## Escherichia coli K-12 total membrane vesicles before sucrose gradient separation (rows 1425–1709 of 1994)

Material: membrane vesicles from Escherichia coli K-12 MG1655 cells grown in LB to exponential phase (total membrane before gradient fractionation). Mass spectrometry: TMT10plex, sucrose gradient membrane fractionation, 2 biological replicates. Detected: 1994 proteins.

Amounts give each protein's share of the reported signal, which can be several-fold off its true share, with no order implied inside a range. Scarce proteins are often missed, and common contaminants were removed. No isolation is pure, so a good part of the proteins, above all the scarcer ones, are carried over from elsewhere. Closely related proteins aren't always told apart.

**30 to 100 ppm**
- aaeB – p-hydroxybenzoic acid efflux pump subunit AaeB [P46481] | usual location: cell inner membrane
- aat – Leucyl/phenylalanyl-tRNA--protein transferase [P0A8P1] | usual location: cytoplasm
- abpA – Anti-bacteriophage protein A [P52127]
- abrB – Putative regulator AbrB [P75747] | usual location: cell inner membrane
- aceK – Isocitrate dehydrogenase kinase/phosphatase [P11071] | usual location: cytoplasm
- acs – Acetyl-coenzyme A synthetase [P27550]
- adiC – Arginine/agmatine antiporter [P60061] | usual location: cell inner membrane
- alaE – L-alanine exporter AlaE [P64550] | usual location: cell inner membrane
- amiB – N-acetylmuramoyl-L-alanine amidase AmiB [P26365] | usual location: periplasm
- amiC – N-acetylmuramoyl-L-alanine amidase AmiC [P63883] | usual location: periplasm
- amn – AMP nucleosidase [P0AE12]
- appC – Cytochrome bd-II ubiquinol oxidase subunit 1 [P26459] | usual location: cell inner membrane
- appY – HTH-type transcriptional regulator AppY [P05052]
- araC – Arabinose operon regulatory protein [P0A9E0] | usual location: cytoplasm
- argO – Arginine exporter protein ArgO [P11667] | usual location: cell inner membrane
- argR – Arginine repressor [P0A6D0] | usual location: cytoplasm
- aroC – Chorismate synthase [P12008]
- asnC – Regulatory protein AsnC [P0ACI6]
- atoC – Regulatory protein AtoC [Q06065] | usual location: cytoplasm
- atoS – Signal transduction histidine-protein kinase AtoS [Q06067] | usual location: cell inner membrane
- atpI – ATP synthase protein I [P0ABC0] | usual location: cell inner membrane
- basR – Transcriptional regulatory protein BasR [P30843] | usual location: cytoplasm
- bcp – Peroxiredoxin Bcp [P0AE52]
- bdcA – Cyclic-di-GMP-binding biofilm dispersal mediator protein [P39333]
- bdcR – HTH-type transcriptional repressor BdcR [P39334]
- bioD2 – ATP-dependent dethiobiotin synthetase BioD 2 [P0A6E9] | usual location: cytoplasm
- bsmA – Lipoprotein BsmA [P39297] | usual location: cell membrane
- carA – Carbamoyl phosphate synthase small chain [P0A6F1]
- ccmA – Cytochrome c biogenesis ATP-binding export protein CcmA [P33931] | usual location: cell inner membrane
- cdaR – Carbohydrate diacid regulator [P37047]
- cecR – HTH-type transcriptional dual regulator CecR [P0ACU0] | usual location: cytoplasm
- cmoM – tRNA 5-carboxymethoxyuridine methyltransferase [P36566]
- cnoX – Chaperedoxin [P77395]
- cobB – NAD-dependent protein deacylase [P75960] | usual location: cytoplasm
- corC – Magnesium and cobalt efflux protein CorC [P0AE78]
- creB – Transcriptional regulatory protein CreB [P08368] | usual location: cytoplasm
- csgG – Curli production assembly/transport component CsgG [P0AEA2] | usual location: cell membrane
- cspA – Cold shock protein CspA [P0A9X9] | usual location: cytoplasm
- cvpA – Colicin V production protein [P08550] | usual location: cell inner membrane
- cycA – D-serine/D-alanine/glycine transporter [P0AAE0] | usual location: cell inner membrane
- cyoC – Cytochrome bo(3) ubiquinol oxidase subunit 3 [P0ABJ3] | usual location: cell inner membrane
- cyoE – Protoheme IX farnesyltransferase [P0AEA5] | usual location: cell inner membrane
- cysA – Sulfate/thiosulfate import ATP-binding protein CysA [P16676] | usual location: cell inner membrane
- dapA – 4-hydroxy-tetrahydrodipicolinate synthase [P0A6L2] | usual location: cytoplasm
- dapB – 4-hydroxy-tetrahydrodipicolinate reductase [P04036] | usual location: cytoplasm
- dbpA – ATP-dependent RNA helicase DbpA [P21693] | usual location: cytoplasm
- dcd – dCTP deaminase [P28248]
- def – Peptide deformylase [P0A6K3]
- dksA – RNA polymerase-binding transcription factor DksA [P0ABS1] | usual location: cytoplasm
- dmsD – Tat proofreading chaperone DmsD [P69853] | usual location: cell inner membrane and cytoplasm
- dnaC – Replicative helicase loader DnaC [P0AEF0]
- dsbC – Thiol:disulfide interchange protein DsbC [P0AEG6] | usual location: periplasm
- efeO – Iron uptake system component EfeO [P0AB24] | usual location: periplasm
- entB – Enterobactin synthase component B [P0ADI4] | usual location: cytoplasm
- entS – Enterobactin exporter EntS [P24077] | usual location: cell inner membrane
- eutB – Ethanolamine ammonia-lyase large subunit [P0AEJ6] | usual location: bacterial microcompartment
- evgA – DNA-binding transcriptional activator EvgA [P0ACZ4] | usual location: cytoplasm
- fabD – Malonyl CoA-acyl carrier protein transacylase [P0AAI9]
- fadM – Long-chain acyl-CoA thioesterase FadM [P77712]
- fecC – Fe(3+) dicitrate transport system permease protein FecC [P15030] | usual location: cell inner membrane
- feoA – Fe(2+) transport protein A [P0AEL3] | usual location: cytoplasm
- fhuB – Iron(3+)-hydroxamate import system permease protein FhuB [P06972] | usual location: cell inner membrane
- fimB – Type 1 fimbriae regulatory protein FimB [P0ADH5]
- flgI – Flagellar P-ring protein [P0A6S3] | usual location: periplasm and bacterial flagellum basal body
- folD – Bifunctional protein FolD [P24186]
- frmB – S-formylglutathione hydrolase FrmB [P51025]
- fsr – Fosmidomycin resistance protein [P52067] | usual location: cell inner membrane
- fucK – L-fuculokinase [P11553]
- fumD – Fumarase D [P0ACX5]
- gadA – Glutamate decarboxylase alpha [P69908]
- gcvA – Glycine cleavage system transcriptional activator [P0A9F6] | usual location: cytoplasm
- glgC – Glucose-1-phosphate adenylyltransferase [P0A6V1]
- glk – Glucokinase [P0A6V8] | usual location: cytoplasm
- glnH – Glutamine-binding periplasmic protein [P0AEQ3] | usual location: periplasm
- glsA2 – Glutaminase 2 [P0A6W0]
- gltK – Glutamate/aspartate import permease protein GltK [P0AER5] | usual location: cell inner membrane
- gpr – L-glyceraldehyde 3-phosphate reductase [Q46851]
- grxB – Glutaredoxin 2 [P0AC59]
- gshA – Glutamate--cysteine ligase [P0A6W9]
- gsiD – Glutathione transport system permease protein GsiD [P75799] | usual location: cell inner membrane
- gstA – Glutathione S-transferase GstA [P0A9D2] | usual location: cytoplasm
- gstB – Glutathione S-transferase GstB [P0ACA7]
- hcaT – Probable 3-phenylpropionic acid transporter [Q47142] | usual location: cell inner membrane
- hdfR – HTH-type transcriptional regulator HdfR [P0A8R9]
- hrpB – ATP-dependent RNA helicase HrpB [P37024]
- hslO – 33 kDa chaperonin [P0A6Y5] | usual location: cytoplasm
- hyaA – Hydrogenase-1 small chain [P69739] | usual location: cell inner membrane
- ibpB – Small heat shock protein IbpB [P0C058] | usual location: cytoplasm
- ilvE – Branched-chain-amino-acid aminotransferase [P0AB80]
- ilvI – Acetolactate synthase isozyme 3 large subunit [P00893]
- ilvN – Acetolactate synthase isozyme 1 small subunit [P0ADF8]
- kdpB – Potassium-transporting ATPase ATP-binding subunit [P03960] | usual location: cell inner membrane
- kdpE – KDP operon transcriptional regulatory protein KdpE [P21866] | usual location: cytoplasm
- kduD – 2-dehydro-3-deoxy-D-gluconate 5-dehydrogenase [P37769]
- kefG – Glutathione-regulated potassium-efflux system ancillary protein KefG [P0A756] | usual location: cell inner membrane
- lacZ – Beta-galactosidase [P00722]
- lapA – Lipopolysaccharide assembly protein A [P0ACV4] | usual location: cell inner membrane
- lasT – Uncharacterized tRNA/rRNA methyltransferase LasT [P37005]
- letA – Lipophilic envelope-spanning tunnel protein A [P0AD03] | usual location: cell inner membrane
- leuA – 2-isopropylmalate synthase [P09151] | usual location: cytoplasm
- leuE – Leucine efflux protein [P76249] | usual location: cell inner membrane
- lexA – LexA repressor [P0A7C2]
- lipB – Octanoyltransferase [P60720] | usual location: cytoplasm
- lit – Cell death peptidase [P11072] | usual location: cell membrane
- lpxA – Acyl-[acyl-carrier-protein]--UDP-N-acetylglucosamine O-acyltransferase [P0A722] | usual location: cytoplasm
- lsrA – Autoinducer 2 import ATP-binding protein LsrA [P77257] | usual location: cell inner membrane
- lsrD – Autoinducer 2 import system permease protein LsrD [P0AFS1] | usual location: cell inner membrane
- lysC – Lysine-sensitive aspartokinase 3 [P08660]
- marC – UPF0056 inner membrane protein MarC [P0AEY1] | usual location: cell inner membrane
- matP – Macrodomain Ter protein [P0A8N0] | usual location: cytoplasm
- mdfA – Multidrug transporter MdfA [P0AEY8] | usual location: cell inner membrane
- melA – Alpha-galactosidase [P06720]
- menF – Isochorismate synthase MenF [P38051]
- mepK – Peptidoglycan L,D-endopeptidase MepK [P0AB06]
- mglB – D-galactose/methyl-galactoside binding periplasmic protein MglB [P0AEE5] | usual location: periplasm
- mlaB – Intermembrane phospholipid transport system binding protein MlaB [P64602] | usual location: cytoplasm
- moaC – Cyclic pyranopterin monophosphate synthase [P0A738]
- moeA – Molybdopterin molybdenumtransferase [P12281]
- mukE – Chromosome partition protein MukE [P22524] | usual location: cytoplasm and nucleoid
- murB – UDP-N-acetylenolpyruvoylglucosamine reductase [P08373] | usual location: cytoplasm
- murD – UDP-N-acetylmuramoylalanine--D-glutamate ligase [P14900] | usual location: cytoplasm
- murQ – N-acetylmuramic acid 6-phosphate etherase [P76535]
- mutM – Formamidopyrimidine-DNA glycosylase [P05523]
- nadE – NH(3)-dependent NAD(+) synthetase [P18843]
- nanE – Putative N-acetylmannosamine-6-phosphate 2-epimerase [P0A761]
- nanK – N-acetylmannosamine kinase [P45425]
- nanM – N-acetylneuraminate epimerase [P39371] | usual location: periplasm
- nanX – Sialic acid transporter NanX [P39352] | usual location: cell inner membrane
- napC – Cytochrome c-type protein NapC [P0ABL5] | usual location: cell inner membrane
- narY – Respiratory nitrate reductase 2 beta chain [P19318] | usual location: cell membrane
- nfo – Endonuclease 4 [P0A6C1]
- nikE – Nickel import ATP-binding protein NikE [P33594] | usual location: cell inner membrane
- nrdR – Transcriptional repressor NrdR [P0A8D0]
- nrfC – Protein NrfC [P0AAK7]
- paaX – Transcriptional repressor PaaX [P76086]
- panE – 2-dehydropantoate 2-reductase [P0A9J4] | usual location: cytoplasm
- patZ – Peptidyl-lysine N-acetyltransferase PatZ [P76594]
- pdeR – Cyclic di-GMP phosphodiesterase PdeR [P77334]
- pdxA – 4-hydroxythreonine-4-phosphate dehydrogenase [P19624] | usual location: cytoplasm
- pepQ – Xaa-Pro dipeptidase [P21165]
- pgpB – Phosphatidylglycerophosphatase B [P0A924] | usual location: cell inner membrane and cell outer membrane
- phnO – Aminoalkylphosphonate N-acetyltransferase [P16691]
- ppa – Inorganic pyrophosphatase [P0A7A9] | usual location: cytoplasm
- ppiC – Peptidyl-prolyl cis-trans isomerase C [P0A9L5] | usual location: cytoplasm
- proA – Gamma-glutamyl phosphate reductase [P07004] | usual location: cytoplasm
- proW – Glycine betaine/proline betaine transport system permease protein ProW [P14176] | usual location: cell inner membrane
- pstC – Phosphate transport system permease protein PstC [P0AGH8] | usual location: cell inner membrane
- psuG – Pseudouridine-5'-phosphate glycosidase [P33025]
- purH – Bifunctional purine biosynthesis protein PurH [P15639]
- purN – Phosphoribosylglycinamide formyltransferase [P08179]
- purU – Formyltetrahydrofolate deformylase [P37051]
- pyrB – Aspartate carbamoyltransferase catalytic subunit [P0A786]
- queC – 7-cyano-7-deazaguanine synthase [P77756]
- queE – 7-carboxy-7-deazaguanine synthase [P64554]
- recC – RecBCD enzyme subunit RecC [P07648]
- recG – ATP-dependent DNA helicase RecG [P24230]
- recN – DNA repair protein RecN [P05824] | usual location: cytoplasm
- rfbX – Putative O-antigen transporter [P37746] | usual location: cell inner membrane
- ribE – 6,7-dimethyl-8-ribityllumazine synthase [P61714]
- ridA – 2-iminobutanoate/2-iminopropanoate deaminase [P0AF93] | usual location: cytoplasm
- rimM – Ribosome maturation factor RimM [P0A7X6] | usual location: cytoplasm
- rimP – Ribosome maturation factor RimP [P0A8A8] | usual location: cytoplasm
- rlmB – 23S rRNA (guanosine-2'-O-)-methyltransferase RlmB [P63177] | usual location: cytoplasm
- rlmM – Ribosomal RNA large subunit methyltransferase M [P0ADR6] | usual location: cytoplasm
- rluD – Ribosomal large subunit pseudouridine synthase D [P33643] | usual location: cytoplasm
- rna – Ribonuclease I [P21338] | usual location: periplasm and cytoplasm
- rng – Ribonuclease G [P0A9J0] | usual location: cytoplasm and cell inner membrane
- rpiA – Ribose-5-phosphate isomerase A [P0A7Z0]
- rpmE – Large ribosomal subunit protein bL31 [P0A7M9]
- rpoS – RNA polymerase sigma factor RpoS [P13445] | usual location: cytoplasm
- rseA – Anti-sigma-E factor RseA [P0AFX7] | usual location: cell inner membrane
- rsfS – Ribosomal silencing factor RsfS [P0AAT6] | usual location: cytoplasm
- rsgA – Small ribosomal subunit biogenesis GTPase RsgA [P39286] | usual location: cytoplasm
- rsmB – Ribosomal RNA small subunit methyltransferase B [P36929] | usual location: cytoplasm
- rsmD – Ribosomal RNA small subunit methyltransferase D [P0ADX9]
- rssA – NTE family protein RssA [P0AFR0]
- rssB – Regulator of RpoS [P0AEV1]
- rsxA – Ion-translocating oxidoreductase complex subunit A [P0A766] | usual location: cell inner membrane
- rsxD – Ion-translocating oxidoreductase complex subunit D [P76182] | usual location: cell inner membrane
- sbcB – Exodeoxyribonuclease I [P04995]
- selA – L-seryl-tRNA(Sec) selenium transferase [P0A821] | usual location: cytoplasm
- serS – Serine--tRNA ligase [P0A8L1] | usual location: cytoplasm
- sieB – Superinfection exclusion protein B [P38392] | usual location: cell inner membrane
- slyD – FKBP-type peptidyl-prolyl cis-trans isomerase SlyD [P0A9K9] | usual location: cytoplasm
- sodB – Superoxide dismutase [Fe] [P0AGD3]
- speB – Agmatinase [P60651]
- speD – S-adenosylmethionine decarboxylase proenzyme [P0A7F6]
- spy – Periplasmic chaperone Spy [P77754] | usual location: periplasm
- sseA – 3-mercaptopyruvate sulfurtransferase [P31142] | usual location: cytoplasm
- syd – Protein Syd [P0A8U0] | usual location: cell inner membrane
- tadA – tRNA-specific adenosine deaminase [P68398]
- tas – Protein tas [P0A9T4]
- tcyJ – L-cystine-binding protein TcyJ [P0AEM9] | usual location: periplasm
- tesB – Acyl-CoA thioesterase 2 [P0AGG2]
- thiD – Hydroxymethylpyrimidine/phosphomethylpyrimidine kinase [P76422]
- thrB – Homoserine kinase [P00547] | usual location: cytoplasm
- torS – Sensor protein TorS [P39453] | usual location: cell inner membrane
- tpiA – Triosephosphate isomerase [P0A858] | usual location: cytoplasm
- trkG – Trk system potassium uptake protein TrkG [P23849] | usual location: cell inner membrane
- trmA – tRNA/tmRNA (uracil-C(5))-methyltransferase [P23003]
- truB – tRNA pseudouridine synthase B [P60340]
- ubiC – Chorismate pyruvate-lyase [P26602] | usual location: cytoplasm
- ubiI – 2-octaprenylphenol hydroxylase [P25535] | usual location: cytoplasm
- ugpQ – Glycerophosphodiester phosphodiesterase, cytoplasmic [P10908] | usual location: cytoplasm
- uhpA – Transcriptional regulatory protein UhpA [P0AGA6] | usual location: cytoplasm
- uhpB – Signal transduction histidine-protein kinase/phosphatase UhpB [P09835] | usual location: cell inner membrane
- usg – USG-1 protein [P08390]
- uxuR – Uxu operon transcriptional regulator [P39161]
- waaB – Lipopolysaccharide 1,6-galactosyltransferase [P27127]
- wecB – UDP-N-acetylglucosamine 2-epimerase [P27828] | usual location: cytoplasm
- wecE – dTDP-4-amino-4,6-dideoxygalactose transaminase [P27833]
- yaaJ – Uncharacterized transporter YaaJ [P30143] | usual location: cell inner membrane
- yadE – Uncharacterized protein YadE [P31666]
- yadS – UPF0126 inner membrane protein YadS [P0AFP0] | usual location: cell inner membrane
- yaeQ – Uncharacterized protein YaeQ [P0AA97]
- yafS – Uncharacterized protein YafS [P75672]
- yagE – Putative 2-dehydro-3-deoxy-D-gluconate aldolase YagE [P75682] | usual location: cytoplasm
- yajD – Putative HNH nuclease YajD [P0AAQ2]
- ybgI – GTP cyclohydrolase 1 type 2 homolog [P0AFP6]
- ybhP – Uncharacterized protein YbhP [P0AAW1]
- ybiW – Probable dehydratase YbiW [P75793]
- ybjD – Uncharacterized protein YbjD [P75828]
- ycaP – UPF0702 transmembrane protein YcaP [P75839] | usual location: cell membrane
- ycaR – UPF0434 protein YcaR [P0AAZ7]
- ycbB – Probable L,D-transpeptidase YcbB [P22525] | usual location: membrane
- yceD – Large ribosomal RNA subunit accumulation protein YceD [P0AB28]
- ycgL – Protein YcgL [P0AB43]
- ydcF – Protein YdcF [P34209]
- ydcI – Uncharacterized HTH-type transcriptional regulator YdcI [P77171]
- ydfO – Uncharacterized protein YdfO [P76156]
- ydhF – Oxidoreductase YdhF [P76187]
- ydiK – Putative transport protein YdiK [P0AFS7] | usual location: cell inner membrane
- ydjF – Uncharacterized HTH-type transcriptional regulator YdjF [P77721]
- yeaH – UPF0229 protein YeaH [P76235]
- yebC – Probable transcriptional regulatory protein YebC [P0A8A0] | usual location: cytoplasm
- yebQ – Uncharacterized transporter YebQ [P76269] | usual location: cell inner membrane
- yebZ – Inner membrane protein YebZ [P76278] | usual location: cell inner membrane
- yecN – Inner membrane protein YecN [P64515] | usual location: cell inner membrane
- yeeN – Probable transcriptional regulatory protein YeeN [P0A8A2] | usual location: cytoplasm
- yegD – Uncharacterized chaperone protein YegD [P36928]
- yegT – Putative nucleoside transporter YegT [P76417] | usual location: cell inner membrane
- yehY – Glycine betaine uptake system permease protein YehY [P33361] | usual location: cell inner membrane
- yeiB – Uncharacterized protein YeiB [P25747] | usual location: cell membrane
- yeiE – Uncharacterized HTH-type transcriptional regulator YeiE [P0ACR4]
- yeiP – Elongation factor P-like protein [P0A6N8]
- yfbR – 5'-deoxynucleotidase YfbR [P76491] | usual location: cytoplasm
- yfbU – UPF0304 protein YfbU [P0A8W8]
- yfeH – Putative symporter YfeH [P39836]
- yfgH – Uncharacterized lipoprotein YfgH [P65290] | usual location: cell membrane
- yfiE – Uncharacterized HTH-type transcriptional regulator YfiE [P33634]
- yggN – Uncharacterized protein YggN [P0ADS9]
- yggS – Pyridoxal phosphate homeostasis protein [P67080]
- yghB – Inner membrane protein YghB [P0AA60] | usual location: cell inner membrane
- ygjV – Inner membrane protein YgjV [P42603] | usual location: cell inner membrane
- yhbX – Putative transferase YhbX [P42640] | usual location: cell inner membrane
- yhhA – Uncharacterized protein YhhA [P0ADX7]
- yhhJ – Inner membrane transport permease YhhJ [P0AGH1] | usual location: cell inner membrane
- yhhW – Quercetin 2,3-dioxygenase [P46852]
- yhiD – Putative magnesium transporter YhiD [P0AFV2] | usual location: cell inner membrane
- yhjX – Uncharacterized MFS-type transporter YhjX [P37662] | usual location: cell inner membrane
- yibL – Uncharacterized protein YibL [P0ADK8] | usual location: cytoplasm
- yieE – Uncharacterized protein YieE [P0ADM8]
- yihF – Uncharacterized protein YihF [P32128]
- yihI – Der GTPase-activating protein YihI [P0A8H6]
- yihX – Alpha-D-glucose 1-phosphate phosphatase YihX [P0A8Y3]
- yjgM – Uncharacterized N-acetyltransferase YjgM [P39337]
- yjhU – Uncharacterized transcriptional regulator YjhU [P39356]
- yjiK – Uncharacterized protein YjiK [P39382] | usual location: cell membrane
- yjjJ – Toxin YjjJ [P39410]
- ykgH – Uncharacterized protein YkgH [P77180] | usual location: cell membrane
- ymgG – UPF0757 protein YmgG [Q7DFV3]
- ymiA – Protein YmiA [P0CB62] | usual location: cell inner membrane
- yneE – Voltage-dependent anion channel-forming protein YneE [P76146] | usual location: cell membrane
- ynfE – Putative dimethyl sulfoxide reductase chain YnfE [P77374] | usual location: cell membrane
- ynfM – Inner membrane transport protein YnfM [P43531] | usual location: cell inner membrane
- ynjA – Uncharacterized protein YnjA [P76222]
- ynjD – Uncharacterized ABC transporter ATP-binding protein YnjD [P76909]
- ypjD – Inner membrane protein YpjD [P64432] | usual location: cell inner membrane
- yqeB – Uncharacterized protein YqeB [Q46808]
- yqeF – Probable acetyl-CoA acetyltransferase [Q46939] | usual location: cytoplasm
- yqeJ – Uncharacterized protein YqeJ [Q46943] | usual location: membrane
- yqjF – Inner membrane protein YqjF [P42619] | usual location: cell inner membrane
- yqjI – Transcriptional regulator YqjI [P64588]
- ytfK – Uncharacterized protein YtfK [P0ADE2]
- ytfP – Gamma-glutamylcyclotransferase family protein YtfP [P0AE48]